Mus musculus Hrob, Homologous recombination OB-fold protein

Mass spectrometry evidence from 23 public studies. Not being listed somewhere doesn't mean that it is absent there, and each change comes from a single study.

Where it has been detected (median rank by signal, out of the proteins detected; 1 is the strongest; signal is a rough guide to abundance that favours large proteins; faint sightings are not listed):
• E0771 cells; no. 2200 of 6000 (1 study)
• embryonic stem cells; no. 3600 of 6800 (6 studies, 2900 to 5000)
• immortalized bone marrow-derived macrophages; no. 3600 of 5100 (1 study)
• mini-oocytes; no. 4000 of 6000 (1 study)
• CGR8 cells; no. 4100 of 6000 (1 study)
• NIH-3T3 cells; no. 4500 of 6800 (1 study)
• Th2 cells; no. 4800 of 7100 (1 study)
• Hepa 1-6 cells; no. 5000 of 7800 (1 study)
• CD8+ T cells; no. 5100 of 7500 (2 studies, 4800 to 5400)
• blood progenitor cells; no. 5600 of 8300 (1 study)
• IMG microglial cells; no. 5700 of 8300 (1 study)

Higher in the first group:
• B cells purified from lymph nodes of adult C57BL/6 mice; anti-IgM + anti-CD40 + IL-4 (40 h) vs naive: quantified only in IgM + CD40 + IL-4 (n=3)
• B cells purified from lymph nodes of adult C57BL/6 mice; anti-IgM + IL-4 (40 h) vs naive: quantified only in IgM + IL-4 (n=3)
• mouse oocytes and preimplantation embryos; late 1-cell embryo vs MII oocyte: 4.9-fold (n=3)
• sorted male germ cells from mouse testis; early diplotene vs late pachytene spermatocytes: 1.7-fold (n=3)

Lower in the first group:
• primary B cells from mouse lymph nodes, activated in culture; rapamycin vs no rapamycin, both with anti-IgM + anti-CD40 + IL-4: quantified only in IgM+CD40+IL-4 (n=3)
• membrane fraction of bone marrow cells from INR leukemic mice co-cultured with bone marrow endothelial cells; Compound 27 Elovl1 inhibitor (7 days) vs vehicle: quantified only in 7 d vehicle (n=3)
• mouse EPP2 pancreatic cancer cells with doxycycline-induced Cas9; 50 nM rapamycin (40 h) vs DMSO in Elp3 knockout cells: 1.6-fold (n=5)
• immortalized bone-marrow-derived macrophages from mice; Pam3CSK4 priming then transfected lipid IVa vs untreated: quantified only in Untreated (n=3)
• phagosomes isolated from RAW264.7 mouse macrophages; IFN-γ activation vs resting: 6.1-fold (n=3)
• sorted male germ cells from mouse testis; zygotene vs leptotene spermatocytes: 2.1-fold (n=3)